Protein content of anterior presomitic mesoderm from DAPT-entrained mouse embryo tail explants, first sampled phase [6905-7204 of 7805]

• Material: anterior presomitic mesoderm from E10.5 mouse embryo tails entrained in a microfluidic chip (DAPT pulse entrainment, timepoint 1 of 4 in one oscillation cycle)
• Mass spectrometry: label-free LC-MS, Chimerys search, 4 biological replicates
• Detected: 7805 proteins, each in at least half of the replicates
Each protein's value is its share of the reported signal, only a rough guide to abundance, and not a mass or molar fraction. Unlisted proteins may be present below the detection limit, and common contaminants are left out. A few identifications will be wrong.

gene,accession,protein_name,share (ppm)
Fbxo6,Q9QZN4,F-box only protein 6,1.1
Nphp1,A2APS1,Nephrocystin-1,1.1
Bltp2,Q5SYL3,Bridge-like lipid transfer protein family member 2,1.1
Sfmbt1,Q9JMD1,Scm-like with four MBT domains protein 1,1.1
P33monox,Q9DBN4,Putative monooxygenase p33MONOX,1.1
Tmem9b,Q3UI08,Putative uncharacterized protein,1.1
Garre1,Q6PAL5,DUF4745 domain-containing protein,1.1
Sdr39u1,Q5M8N4,Epimerase family protein SDR39U1,1.1
OTTMUSPWKG00059374,A0A1G5SJJ3,Irgm1,1.1
Zbtb18,H7BX69,Zinc finger and BTB domain-containing protein 18,1.1
Synrg,V9GX40,Synergin gamma,1.1
Btg1,P62325,Protein BTG1,1.1
Gdap2,Q9DBL2,Ganglioside-induced differentiation-associated protein 2,1.1
Plgrkt,Q9D3P8,Plasminogen receptor (KT),1.1
Btbd9,Q3U4Z0,Putative uncharacterized protein,1.1
Fmc1,Q9CR13,Protein FMC1 homolog,1.1
Cldn9,Q9Z0S7,Claudin-9,1.1
Tbrg1,Q3UB74,Transforming growth factor beta regulator 1,1.1
Nckipsd,Q9ESJ4,NCK-interacting protein with SH3 domain,1.1
Hsbp1,Q9CQZ1,Heat shock factor-binding protein 1,1.1
Ripk4,Q9ERK0,Receptor-interacting serine/threonine-protein kinase 4,1.1
Rbm20,Q3UQS8,RNA-binding protein 20,1.1
Maml3,D4QGC2,Mastermind-2,1.1
D030056L22Rik,Q3UMB2,Uncharacterized protein,1.1
Pank3,Q3UWJ1,Putative uncharacterized protein,1.1
C9orf72,Q6DFW0,Guanine nucleotide exchange factor C9orf72 homolog,1.1
Armc9,Q9D2I5,LisH domain-containing protein ARMC9,1.1
Wdr54,Q9R0D8,WD repeat-containing protein 54,1.1
Zic2,Q62520,Zinc finger protein ZIC 2,1.1
Plagl2,Q6ZQG6,MKIAA0198 protein,1.1
Gdpgp1,Q3TLS3,GDP-D-glucose phosphorylase 1,1.1
Bcl2,P10417,Apoptosis regulator Bcl-2,1.1
St3gal2,Q11204,"CMP-N-acetylneuraminate-beta-galactosamide-alpha-2,3-sialyltransferase 2",1.1
Zfp445,Q499F8,Zinc finger protein 445,1.1
Trp53,Q91XH8,Cellular tumor antigen p53,1.1
Gm45837,F7D3W5,Phosphodiesterase,1.1
C3,P01027,Complement C3,1.1
Rab2b,P59279,Ras-related protein Rab-2B,1.1
Rgs10,Q32MD7,Regulator of G-protein signalling 10,1.1
Ptprz1,B9EKR1,Receptor-type tyrosine-protein phosphatase zeta,1.1
Cdin1,E9PWV4,CDNA sequence BC052040,1.1
Bcorl1,A2AQH4,BCL-6 corepressor-like protein 1,1.1
Emilin2,Q3TBC8,Putative uncharacterized protein,1
Snx7,F8WI30,Sorting nexin-7,1
Fzr1,Q3U2B8,Putative uncharacterized protein,1
Pknox2,Q8BG99,Homeobox protein PKNOX2,1
Ptpn21,G5E8J4,Tyrosine-protein phosphatase non-receptor type,1
Serinc3,Q3TWZ3,Putative uncharacterized protein,1
Nccrp1,A0A0A0MQ97,F-box only protein 50,1
Per1,Q6A060,MKIAA0482 protein,1
Camkmt,Q3U2J5,Calmodulin-lysine N-methyltransferase,1
Fam111a,Q9D2L9,Serine protease FAM111A,1
Mex3c,Q05A36,RNA-binding E3 ubiquitin-protein ligase MEX3C,1
Pdpr,Q7TSQ8,"Pyruvate dehydrogenase phosphatase regulatory subunit, mitochondrial",1
Alg10b,Q3UGP8,"Dol-P-Glc:Glc(2)Man(9)GlcNAc(2)-PP-Dol alpha-1,2-glucosyltransferase",1
Ikzf5,Q8BU00,Zinc finger protein Pegasus,1
Ttll4,Q80UG8,Tubulin monoglutamylase TTLL4,1
Cdr2l,B7ZMV4,Cdr2l protein,1
Mcee,Q9D1I5,"Methylmalonyl-CoA epimerase, mitochondrial",1
Maskbp3,F6RUI8,Ankyrin repeat and KH domain-containing 1,1
Adamts17,E9Q4D1,"A disintegrin-like and metallopeptidase (reprolysin type) with thrombospondin type 1 motif, 17",1
Sirt7,Q8BKJ9,NAD-dependent protein deacetylase sirtuin-7,1
Degs1,O09005,Sphingolipid delta(4)-desaturase DES1,1
Lpin2,E9PWN0,Phosphatidate phosphatase LPIN2,1
Copz2,Q9JHH9,Coatomer subunit zeta-2,1
Kifap3,P70188,Kinesin-associated protein 3,1
Msantd4,Q91YU3,Myb/SANT-like DNA-binding domain-containing protein 4,1
Ercc1,P07903,DNA excision repair protein ERCC-1,1
Tmem223,Q9CQE2,Transmembrane protein 223,1
Pgs1,Q8BHF7,"CDP-diacylglycerol--glycerol-3-phosphate 3-phosphatidyltransferase, mitochondrial",1
Kctd20,Q8CDD8,BTB/POZ domain-containing protein KCTD20,1
Stim1,P70302,Stromal interaction molecule 1,1
Mettl18,Q9CZ09,Histidine protein methyltransferase 1 homolog,1
Adamts12,Q811B3,A disintegrin and metalloproteinase with thrombospondin motifs 12,1
Q9CWS5,Q9CWS5,Globin domain-containing protein,1
Col4a5,Q63ZW6,Col4a5 protein,1
Cln5,Q3UMW8,Bis(monoacylglycero)phosphate synthase CLN5,1
Lbh,Q9CX60,Protein LBH,1
Tmem128,Q9CZB9,Transmembrane protein 128,1
Cenpb,Q923C5,Cenpb protein,1
Mier3,Q3UHF3,Mesoderm induction early response protein 3,0.99
Cenps,B2KFX4,"Apoptosis-inducing, TAF9-like domain 1",0.99
Scmh1,Q8K214,Polycomb protein SCMH1,0.99
Ift57,B2RQZ0,Intraflagellar transport 57 homolog (Chlamydomonas),0.99
Aph1a,Q8BVF7,Gamma-secretase subunit APH-1A,0.99
Cd47,E5Q371,Integrin-associated protein,0.99
Tango2,P54797,Transport and Golgi organization 2 homolog,0.99
Tns1,E9Q0S6,Tensin-1,0.99
Rfwd3,Q8CIK8,E3 ubiquitin-protein ligase RFWD3,0.99
Raet1e,Q9CZQ6,Retinoic acid early-inducible protein 1-epsilon,0.98
Ranbp6,Q8BIV3,Ran-binding protein 6,0.98
Cd36,Q3TA14,Putative uncharacterized protein,0.98
Ttpal,Q9D3D0,Alpha-tocopherol transfer protein-like,0.98
Eapp,Q3UM97,Putative uncharacterized protein,0.97
Ncf2,O70145,Neutrophil cytosol factor 2,0.97
Cdpf1,Q8R3A2,Cysteine-rich DPF motif domain-containing protein 1,0.97
Maob,Q8BW75,Amine oxidase [flavin-containing] B,0.97
Kmt2c,F8WI37,Histone-lysine N-methyltransferase,0.97
Bfar,A0A0R4J040,Bifunctional apoptosis regulator,0.97
Arhgap24,G3X9N1,"Rho GTPase activating protein 24, isoform CRA_b",0.97
Icmt,Q3U4N2,Protein-S-isoprenylcysteine O-methyltransferase,0.97
Map7,E9QMU3,Ensconsin,0.97
Lsm10,Q3UPL7,Putative uncharacterized protein,0.97
Ighg,Q569X1,Ighg protein,0.97
Txlnb,Q8VBT1,Beta-taxilin,0.97
1110065P20Rik,V9GXF1,RIKEN cDNA 1110065P20 gene,0.97
Tmbim6,Q9D2C7,Bax inhibitor 1,0.96
Pten,A0A024QYR9,Mitochondrial PTENalpha,0.96
Rragd,B1AWT3,Ras-related GTP-binding protein D,0.96
Amotl1,Q9D4H4,Angiomotin-like protein 1,0.96
Cdc42ep3,Q9CQC5,Cdc42 effector protein 3,0.96
Pvr,Q8BVF6,Ig-like domain-containing protein,0.96
Zfp747,Q8BHM7,Zinc finger protein 747,0.96
Lgals3,P16110,Galectin-3,0.95
Sp6,A2A708,Transcription factor Sp6,0.95
Dhx34,A0A0R4J217,Probable ATP-dependent RNA helicase DHX34,0.95
Bet1l,O35153,BET1-like protein,0.95
Zdbf2,Q5SS00,DBF4-type zinc finger-containing protein 2 homolog,0.94
Traf3ip1,A0A087WQD8,TRAF3-interacting protein 1,0.94
Kbtbd7,G5E8C2,Kelch repeat and BTB (POZ) domain-containing 7,0.94
Yju2b,Q9D516,Probable splicing factor YJU2B,0.94
Pptc7,Q6NVE9,Protein phosphatase PTC7 homolog,0.94
Chml,A0A0R4J1A1,Choroideremia-like,0.93
Cpped1,Q8BFS6,Serine/threonine-protein phosphatase CPPED1,0.93
Mib2,Q8R516,E3 ubiquitin-protein ligase MIB2,0.93
Saraf,A0A0R4J0D1,Store-operated calcium entry-associated regulatory factor,0.93
Gm14401,A2ARV7,Predicted gene 14401,0.93
Sdhaf3,Q8BQU3,"Succinate dehydrogenase assembly factor 3, mitochondrial",0.93
Gskip,Q3TBR1,Putative uncharacterized protein,0.93
Tcp-1,Q62291,T-complex polypeptide 1,0.93
Mxra8,Q9DBV4,Matrix remodeling-associated protein 8,0.93
Mllt10,O54826,Protein AF-10,0.93
Lama4,P97927,Laminin subunit alpha-4,0.93
Arhgap42,B2RQE8,Rho GTPase-activating protein 42,0.93
Gtpbp2,E9QA45,GTP-binding protein 2,0.93
Dstyk,Q6XUX1,Dual serine/threonine and tyrosine protein kinase,0.92
Slc20a2,Q80UP8,Sodium-dependent phosphate transporter 2,0.92
Ehd2,Q8BH64,EH domain-containing protein 2,0.92
Ndfip2,M0QWK1,NEDD4 family-interacting protein 2,0.92
Pla2g6,P97819,85/88 kDa calcium-independent phospholipase A2,0.92
Med26,Q7TN02,Mediator of RNA polymerase II transcription subunit 26,0.91
Zfp748,Q5DTF8,MKIAA4236 protein,0.91
Garem1,Q3UFT3,GRB2-associated and regulator of MAPK protein,0.91
Sema3c,Q62181,Semaphorin-3C,0.91
Megf8,P60882,Multiple epidermal growth factor-like domains protein 8,0.91
S1pr3,Q9Z0U9,Sphingosine 1-phosphate receptor 3,0.91
Sft2d2,Q8VD57,Vesicle transport protein SFT2B,0.91
Cmtr2,Q8BWQ4,Cap-specific mRNA (nucleoside-2'-O-)-methyltransferase 2,0.91
Meis2,P97367,Homeobox protein Meis2,0.9
Acp3,Q8CE08,Prostatic acid phosphatase,0.9
Cep152,A2AUM9,Centrosomal protein of 152 kDa,0.9
Ifitm3,Q9CQW9,Interferon-induced transmembrane protein 3,0.9
Zcchc4,Q8BKW4,rRNA N(6)-adenosine-methyltransferase ZCCHC4,0.9
Zdhhc3,Q8R173,Palmitoyltransferase ZDHHC3,0.89
Chic2,Q9D9G3,Cysteine-rich hydrophobic domain-containing protein 2,0.89
Cttnbp2,B9EJA2,Cortactin-binding protein 2,0.89
Srek1ip1,Q4V9W2,Protein SREK1IP1,0.89
Tmem65,Q4VAE3,Transmembrane protein 65,0.89
Fem1c,B2RRW5,Fem-1 homolog c (C.elegans),0.89
Isoc2a,P85094,Isochorismatase domain-containing protein 2A,0.88
Efnb3,Q543Q7,Ephrin B3,0.88
Tbc1d16,A2ABG4,"TBC1 domain family, member 16",0.88
Tmlhe,Q91ZE0,"Trimethyllysine dioxygenase, mitochondrial",0.88
Ino80d,Q66JY2,INO80 complex subunit D,0.88
Twist1,P26687,Twist-related protein 1,0.88
Nf2,P46662,Merlin,0.88
Zfp68,Q8BLK6,Zinc finger protein 68,0.88
Galns,Q571E4,N-acetylgalactosamine-6-sulfatase,0.88
Gm14305,A2BE23,"Novel KRAB box and zinc finger, C2H2 type domain containing protein",0.87
Cables1,Q3TYS6,Putative uncharacterized protein,0.87
Znhit1,D3YZ33,Zinc finger HIT domain-containing protein 1,0.87
Hdac10,Q6P3E7,Polyamine deacetylase HDAC10,0.87
Ankib1,B2RX15,Ankib1 protein,0.87
Efna1,P52793,Ephrin-A1,0.87
Col4a6,B1AVK5,"Collagen, type IV, alpha 6",0.87
Gsdma,Q9EST1,Gasdermin-A,0.87
Srl,Q7TQ48,Sarcalumenin,0.87
Nceh1,Q8BLF1,Neutral cholesterol ester hydrolase 1,0.87
Sh2b2,Q9JID9,SH2B adapter protein 2,0.87
Ltbp4,B2RU79,Latent transforming growth factor beta binding protein 4,0.87
Ybey,Q8CAV0,Endoribonuclease YbeY,0.86
Mars2,A2RT28,Methionine-tRNA synthetase 2 (Mitochondrial),0.86
Slc25a23,Q6GQS1,Mitochondrial adenyl nucleotide antiporter SLC25A23,0.86
Mgmt,P26187,Methylated-DNA--protein-cysteine methyltransferase,0.86
Cnst,Q8CBC4,Consortin,0.86
Gmfg,Q9ERL7,Glia maturation factor gamma,0.86
Elovl5,Q8BHI7,Very long chain fatty acid elongase 5,0.86
Dync2i1,Q8C761,Cytoplasmic dynein 2 intermediate chain 1,0.86
Ash1l,Q99MY8,Histone-lysine N-methyltransferase ASH1L,0.86
Arhgap11a,Q80Y19,Rho GTPase-activating protein 11A,0.86
Rcor3,A0A0A6YXM5,REST corepressor 3,0.85
Arl10,Q9QXJ4,ADP-ribosylation factor-like protein 10,0.85
Fam76a,Q922G2,Protein FAM76A,0.85
Raver2,Q7TPD6,Ribonucleoprotein PTB-binding 2,0.85
Atxn1l,P0C7T6,Ataxin-1-like,0.85
Shisa2,Q8QZV2,Protein shisa-2 homolog,0.85
Zfp691,A2A7P4,Zinc finger protein 691,0.85
Pigq,Q3TD14,Phosphatidylinositol N-acetylglucosaminyltransferase subunit Q,0.85
Maco1,Q7TQE6,Macoilin,0.85
Tmem63b,Q3TWI9,Mechanosensitive cation channel TMEM63B,0.85
Dnaaf3,Q3UYV8,Dynein axonemal assembly factor 3,0.85
B130016D09Rik,Q8BLJ5,Beta-retroviral matrix protein domain-containing protein,0.84
Dnajb9,Q9QYI6,DnaJ homolog subfamily B member 9,0.84
Katnal1,Q8K0T4,Katanin p60 ATPase-containing subunit A-like 1,0.84
Arhgef18,Q6P9R4,Rho guanine nucleotide exchange factor 18,0.84
Furin,P23188,Furin,0.84
Clcn4,Q61418,H(+)/Cl(-) exchange transporter 4,0.84
Zfp809,G3X9G7,Zinc finger protein 809,0.83
Rgl3,Q3UYI5,Ral guanine nucleotide dissociation stimulator-like 3,0.83
Tcf7l2,E9QQ89,Transcription factor 7-like 2,0.83
Ing2,Q9ESK4,Inhibitor of growth protein 2,0.83
Rb1,P13405,Retinoblastoma-associated protein,0.83
Alkbh3,Q8K1E6,Alpha-ketoglutarate-dependent dioxygenase alkB homolog 3,0.83
AU040320,Z4YK56,Expressed sequence AU040320,0.83
Pip5k1c,F8WHW6,Phosphatidylinositol 4-phosphate 5-kinase type-1 gamma,0.83
Tmem160,Q9D938,Transmembrane protein 160,0.83
Mtrr,A0A0R4J0G9,Methionine synthase reductase,0.83
Malt1,Q2TBA3,Mucosa-associated lymphoid tissue lymphoma translocation protein 1 homolog,0.82
Tmem177,Q8BPE4,Transmembrane protein 177,0.82
Ube2e3,P52483,Ubiquitin-conjugating enzyme E2 E3,0.81
Fam117a,Q7TNF9,Protein FAM117A,0.81
Peli2,E9QPQ6,E3 ubiquitin-protein ligase pellino homolog 2,0.81
Kif18a,Q91WD7,Kinesin-like protein KIF18A,0.81
Zfp971,A2BFG8,Zinc finger protein 971,0.81
Pttg1,Q9CQJ7,Securin,0.81
Slc9a6,A1L3P4,Sodium/hydrogen exchanger 6,0.81
Ndufaf8,A2AMZ4,NADH dehydrogenase [ubiquinone] 1 alpha subcomplex assembly factor 8,0.81
Trappc6a,Q78XR0,Trafficking protein particle complex subunit 6A,0.81
St7,Q99M96,Suppressor of tumorigenicity 7 protein,0.81
Vmp1,Q99KU0,Vacuole membrane protein 1,0.8
Msgn1,Q9JK54,Mesogenin-1,0.8
Kif1a,A0A087WQE8,Kinesin-like protein KIF1A,0.8
mKIAA0091,Q80U80,MKIAA0091 protein,0.8
Ssh1,Q76I79,Protein phosphatase Slingshot homolog 1,0.8
Tmem97,Q8VD00,Sigma intracellular receptor 2,0.8
Znf414,Q9DCK4,Zinc finger protein 414,0.8
Hint3,Q9CPS6,Adenosine 5'-monophosphoramidase HINT3,0.79
Zhx1,Q5DTL2,MKIAA4149 protein,0.79
Mfn2,Q3TEX7,Putative uncharacterized protein,0.79
Dmtf1,Q8CE22,Cyclin-D-binding Myb-like transcription factor 1,0.79
Trp53rka,Q5U452,non-specific serine/threonine protein kinase,0.79
Pigg,D3Z3Y1,"Phosphatidylinositol glycan anchor biosynthesis, class G",0.79
Dtwd1,Q9D8U7,tRNA-uridine aminocarboxypropyltransferase 1,0.79
Fam120b,Q6RI63,Constitutive coactivator of peroxisome proliferator-activated receptor gamma,0.78
Ecm1,F8WI14,Extracellular matrix protein 1,0.78
Zdhhc18,Q5Y5T2,Palmitoyltransferase ZDHHC18,0.78
Dync2i2,Q5U4F6,Cytoplasmic dynein 2 intermediate chain 2,0.78
Dcaf4,Q99LF7,DDB1 and CUL4-associated factor 4,0.78
Rbck1,Q9WUB0,RanBP-type and C3HC4-type zinc finger-containing protein 1,0.78
Zdhhc6,Q9CPV7,Palmitoyltransferase ZDHHC6,0.78
Trim16,Q5SVT2,Tripartite motif-containing protein 16,0.78
Ubac1,Q8VDI7,Ubiquitin-associated domain-containing protein 1,0.78
Evpl,Q9D952,Envoplakin,0.78
Ndel1,Q9ERR1,Nuclear distribution protein nudE-like 1,0.78
Rbfa,Q6P3B9,"Putative ribosome-binding factor A, mitochondrial",0.78
Lipg,C0LQ91,Lipase,0.78
Pheta1,Q8BH49,Sesquipedalian-1,0.77
Q8C4P0,Q8C4P0,Uncharacterized protein KIAA1958 homolog,0.77
Xylt2,Q3UCI0,Putative uncharacterized protein,0.77
Abcc1,O35379,Multidrug resistance-associated protein 1,0.76
Pla2g12a,Q8BMX2,Putative uncharacterized protein,0.76
Siah1b,A2AHZ2,E3 ubiquitin-protein ligase,0.76
Six5,P70178,Homeobox protein SIX5,0.76
Dap,Q91XC8,Death-associated protein 1,0.76
Ets1,P27577,Protein C-ets-1,0.76
Npat,Q8BMA5,Protein NPAT,0.76
Gm5414,Q6IFZ8,Predicted gene 5414,0.76
Mink1,G3X9G2,Misshapen-like kinase 1,0.75
Wfs1,P56695,Wolframin,0.75
Abcc5,Q9R1X5,ATP-binding cassette sub-family C member 5,0.75
Rgl2,Q61193,Ral guanine nucleotide dissociation stimulator-like 2,0.75
Agpat2,Q8K3K7,1-acyl-sn-glycerol-3-phosphate acyltransferase beta,0.75
Ift43,Q9DA69,Intraflagellar transport protein 43 homolog,0.75
Myh14,K3W4R2,Myosin-14,0.75
Gfra3,O35118,GDNF family receptor alpha-3,0.75
Klc3,Q91W40,Kinesin light chain 3,0.75
Selenok,Q9JLJ1,Selenoprotein K,0.75
Smtnl2,Q8CI12,Smoothelin-like protein 2,0.74
Taf1d,Q9D4V4,TATA box-binding protein-associated factor RNA polymerase I subunit D,0.74
Olfm1,O88998,Noelin,0.74
Mtx3,D3YTP3,Metaxin 3,0.74
Gde1,Q9JL56,Glycerophosphodiester phosphodiesterase 1,0.74
Hck,A0A087WQ04,Tyrosine-protein kinase,0.74
Rfx5,Q9JL61,DNA-binding protein Rfx5,0.74
Hoxa10,P31310,Homeobox protein Hox-A10,0.74
Acox3,Q9EPL9,Peroxisomal acyl-coenzyme A oxidase 3,0.73
Pam,P97467,Peptidyl-glycine alpha-amidating monooxygenase,0.73
4930522L14Rik,E9QAG4,RIKEN cDNA 4930522L14 gene,0.73
Fut10,Q5F2L2,GDP-fucose protein O-fucosyltransferase 3,0.73
Fan1,Q69ZT1,Fanconi-associated nuclease 1,0.73
Itm2a,Q61500,Integral membrane protein 2A,0.73
Nfatc3,Q3UZ64,Nuclear factor of activated T-cells c3 isoform IB-deltaXa,0.73
Polk,Q9QUG2,DNA polymerase kappa,0.73
Zfp664,E9QPD3,Zinc finger protein 664,0.73
Spin4,Q8K1L2,Spindlin-4,0.73
Cpq,Q9WVJ3,Carboxypeptidase Q,0.73
Echdc2,Q3TLP5,"Enoyl-CoA hydratase domain-containing protein 2, mitochondrial",0.73
Gba2,Q69ZF3,Non-lysosomal glucosylceramidase,0.73
Ncald,Q91X97,Neurocalcin-delta,0.72
Sesn2,Q3TDF4,Putative uncharacterized protein,0.72